Micu3 (Calcium uptake protein 3, mitochondrial) in Mus musculus

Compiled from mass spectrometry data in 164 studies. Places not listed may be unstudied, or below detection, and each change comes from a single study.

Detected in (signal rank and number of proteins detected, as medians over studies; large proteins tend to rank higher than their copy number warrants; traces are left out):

  dentate gyrus	rank 870 of 4700 (1 study)
  MIN6 cells	rank 1200 of 8300 (1 study)
  thalamus	rank 1700 of 8800 (1 study)
  cerebellum	rank 1800 of 6300 (6 studies, 1400 to 4100)
  hippocampus	rank 1700 of 4500 (37 studies, middle half 1400 to 2100)
  prefrontal cortex	rank 1900 of 5600 (4 studies, 1700 to 3500)
  spinal cord	rank 1900 of 5300 (2 studies, 1800 to 2000)
  brain	rank 2000 of 5800 (33 studies, middle half 1400 to 2300)
  striatum	rank 2000 of 5700 (7 studies, 1300 to 3500)
  olfactory bulb	rank 1600 of 3600 (3 studies, 1400 to 1700)
  hypothalamus	rank 2100 of 6300 (5 studies, 1600 to 3400)
  cultured hippocampal neurons	rank 1800 of 4400 (1 study)
  dorsal root ganglion	rank 2600 of 7900 (3 studies, 1400 to 3400)
  stomach	rank 2500 of 7100 (1 study)
  neural retina	rank 2500 of 6200 (2 studies, 2200 to 2700)
  hippocampal CA pyramidal cell layer	rank 1900 of 3800 (1 study)
  mixed forebrain culture	rank 1800 of 3300 (1 study)
  hippocampal neurons	rank 2700 of 7300 (2 studies, 2500 to 3000)
  cerebral cortex	rank 2400 of 5600 (12 studies, middle half 2100 to 3300)
  corpus callosum	rank 2300 of 5100 (2 studies, 1800 to 2900)
  cortex	rank 2400 of 5400 (2 studies, 2300 to 2600)
  large intestine	rank 2900 of 7300 (1 study)
  forebrain excitatory neurons	rank 2400 of 4700 (1 study)
  ventral tegmental area	rank 2000 of 3200 (1 study)
  quadriceps muscle	rank 2400 of 4700 (2 studies, 2200 to 2600)
  skeletal muscle	rank 2200 of 3700 (4 studies, 1600 to 4500)
  gastrocnemius muscle	rank 2500 of 4300 (2 studies, 1700 to 3200)
  muscle	rank 2300 of 3500 (1 study)
  small intestine	rank 2800 of 5200 (1 study)
  dentate gyrus granule cell layer	rank 2400 of 3700 (1 study)
  brown adipose tissue	rank 2700 of 4700 (1 study)
  hippocampal graft (Homo sapiens with Mus musculus)	rank 3500 of 7600 (1 study)
  retina	rank 3000 of 5400 (6 studies, 1800 to 4100)
  cortical neurons	rank 3400 of 6900 (3 studies, 3000 to 4400)
  heart	rank 2800 of 4700 (2 studies, 2600 to 3000)
  forebrain	rank 3600 of 7600 (1 study)
  primary neurons	rank 4100 of 9200 (1 study)
  pancreatic islets	rank 4000 of 8400 (3 studies, 2800 to 4300)
  brain endothelial cells	rank 3800 of 7200 (1 study)
  kidney tubules	rank 3700 of 6600 (1 study)
  NSC-34 cells	rank 3700 of 6300 (1 study)
  diaphragm	rank 3700 of 6100 (1 study)
  kidney	rank 3800 of 6300 (8 studies, middle half 3200 to 4300)
  heart left ventricle	rank 3400 of 5000 (1 study)
  lung	rank 4400 of 7000 (1 study)
  liver	rank 4800 of 8100 (2 studies, 3700 to 5900)
  kidney glomerulus	rank 5500 of 8800 (1 study)
  thoracic aorta	rank 5500 of 7900 (1 study)
  glomeruli	rank 6300 of 9700 (1 study)

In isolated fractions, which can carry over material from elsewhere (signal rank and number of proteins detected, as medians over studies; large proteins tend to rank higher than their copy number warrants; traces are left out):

  hippocampus, autophagic vesicles	rank 440 of 1800 (1 study)
  hippocampus, synaptosomes	rank 750 of 4800 (3 studies, 470 to 1100)
  brain, mitochondria	rank 610 of 2500 (2 studies, 390 to 820)
  brain, membranes	rank 820 of 4300 (2 studies, 780 to 870)
  cerebral cortex, synaptosomes	rank 1100 of 6400 (2 studies, 690 to 1600)
  prefrontal cortex, synaptic membranes	rank 800 of 3100 (1 study)
  brain, synaptoneurosomes	rank 990 of 4300 (1 study)
  retina, membranes	rank 990 of 4200 (1 study)
  hippocampus, P2 membrane fraction	rank 840 of 2900 (1 study)
  brain, synaptic vesicles	rank 890 of 3100 (1 study)
  cerebral cortex, synaptoneurosomes	rank 1700 of 8600 (1 study)

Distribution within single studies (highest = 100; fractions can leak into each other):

  brain 100, liver 31, kidney 28
  brain 100, kidney 45, liver 27
  brain 100, small intestine 71, skeletal muscle 32, stomach 29, down to lung 14
  dorsal spinal cord 100, dorsal root ganglion 88, sciatic nerve 23

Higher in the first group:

  brain of C57BL/6J mice | 4 weeks vs 1 week of age | 2.2x (n=9)
  kidney of C57BL/6J mice | 4 weeks vs 1 week of age | 3.2x (n=10)

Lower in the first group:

  tibial cortical bone of adult male C57BL/6JCrl mice with bone marrow removed | bispecific anti-sclerostin/DKK1 antibody vs vehicle, in control-diet mice | quantified only in control vehicle (n=5)
  gastrocnemius muscle of adult male mice | muscle-specific Taz knockout vs wild type, both on high-fat control diet | 1.8x (n=5)
  gastrocnemius muscle of adult male mice | muscle-specific Taz knockout vs wild type, both on high-fat diet with fish oil | 1.5x (n=4)
  liver of mice | CDAHFD vs regular chow | 1.6x (n=6)

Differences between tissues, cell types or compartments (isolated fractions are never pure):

  Mus musculus | brain capillary fraction vs whole brain lysate | 4.1x lower (n=4)
  Mus musculus | hippocampus vs cerebral cortex | 1.5x higher (n=16)
  Mus musculus | kidney vs brain | 3.6x lower (n=2)
  Mus musculus | kidney vs brain | 2.3x lower (n=2)
  Mus musculus | liver vs brain | 3.2x lower (n=2)
  Mus musculus | liver vs brain | 3.7x lower (n=2)
  Mus musculus | outer nuclear layer vs photoreceptor segments, in control mice | 5.5x lower (n=6)